# Nucleolin homolog 1 (nucl-1) in Caenorhabditis elegans [O45181]

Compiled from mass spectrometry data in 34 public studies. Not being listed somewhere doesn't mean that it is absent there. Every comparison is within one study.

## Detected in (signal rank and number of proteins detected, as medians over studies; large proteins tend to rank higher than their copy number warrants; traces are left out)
  gonad  rank 170 of 2500 (1 study)
  young adult  rank 290 of 3000 (4 studies, 220 to 420)
  whole animal  rank 460 of 4700 (4 studies, 270 to 650)
  germline  rank 180 of 720 (1 study)
  whole body  rank 490 of 5100 (8 studies, middle half 410 to 600)
  gravid adult  rank 400 of 3400 (1 study)
  L4 larva  rank 450 of 3800 (2 studies, 420 to 480)
  adult worm  rank 370 of 2100 (1 study)
  whole organism  rank 510 of 3800 (7 studies, 120 to 1000)
  whole worm  rank 480 of 1400 (1 study)
  intestine  rank 700 of 2100 (1 study)
  larva  rank 1000 of 3300 (1 study)
  dauer larva  rank 1700 of 3100 (1 study)

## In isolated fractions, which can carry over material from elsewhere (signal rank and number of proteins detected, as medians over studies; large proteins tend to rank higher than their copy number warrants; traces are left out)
  whole animal, polysomes  rank 290 of 2900 (1 study)
  L4 larva, mitochondria  rank 560 of 5900 (1 study)
  whole animal, insoluble fraction  rank 570 of 3900 (1 study)

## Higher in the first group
  single whole adult Caenorhabditis elegans worms | adult day 10 vs adult day 5 | 1.6× (n=10)
  insoluble fraction of lysate from non-synchronized hsp-17 deletion Caenorhabditis elegans heated at 37 °C | added Hsp16.2 vs no added chaperone | 3.8× (n=4)
  whole adult Caenorhabditis elegans worms fed E. coli HT115 | tif-1A RNAi vs control RNAi at adult day 12 | 1.7× (n=5)
  whole adult Caenorhabditis elegans worms fed E. coli HT115 | ncl-1 RNAi vs control RNAi at adult day 6 | 1.8× (n=5)
  whole adult Caenorhabditis elegans worms fed E. coli HT115 | ncl-1 RNAi vs control RNAi at adult day 12 | 2.4× (n=5)
  whole adult Caenorhabditis elegans npr-8 mutant worms | Pseudomonas aeruginosa PA14 infection vs E. coli OP50 in npr-8 mutant worms | 2.9× (n=5)
  whole day 5 adult Caenorhabditis elegans worms | rpn-6 RNAi vs empty vector RNAi | 1.5× (n=3)

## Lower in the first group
  whole Caenorhabditis elegans worms | ufd-3 mutant vs wild type | 2× (n=3)
  insoluble fraction of lysate from non-synchronized hsp-17 deletion Caenorhabditis elegans heated at 37 °C | added Sip1 vs no added chaperone | 2.5× (n=4)
  whole adult C. elegans worms | day 5 vs day 1 of adulthood, wild type | 2.8× (n=4)
  whole adult C. elegans worms | daf-2(e1370) vs wild type, both at day 15 of adulthood | 2.7× (n=4)
  whole adult Caenorhabditis elegans worms fed E. coli HT115 | adult day 12 vs adult day 2, both control RNAi | 1.9× (n=5)
  whole 4-day-old adult Caenorhabditis elegans EG1285 unc-47p::GFP GABAergic reporter worms | 200 µg/mL silica nanoparticles vs water mock control | 1.5× (n=6)

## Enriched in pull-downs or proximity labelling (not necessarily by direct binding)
  streptavidin bead pull-downs from gravid adult Caenorhabditis elegans lysate | unmodified C RNA bait vs beads only | 14× (n=3)
  streptavidin pull-downs from L4-stage Caenorhabditis elegans worms grown on OP50 with biotin at 25 C | MSTR-1::TurboID pull-down vs wild-type N2 (no TurboID) | 46× (n=3)
  streptavidin pull-downs of biotinylated proteins from whole Caenorhabditis elegans animals | DAF-16::TurboID pull-down in daf-2(e1370) vs control line pull-down | 52× (n=3)

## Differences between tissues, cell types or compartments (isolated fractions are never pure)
  Caenorhabditis elegans | gonad vs intestine, single-worm tissue | 5.2× higher (n=6)
  Caenorhabditis elegans | gonad vs intestine, tissue pooled from five worms | 3.2× higher (n=4)
  Caenorhabditis elegans | gonad vs intestine | 4.9× higher (n=3)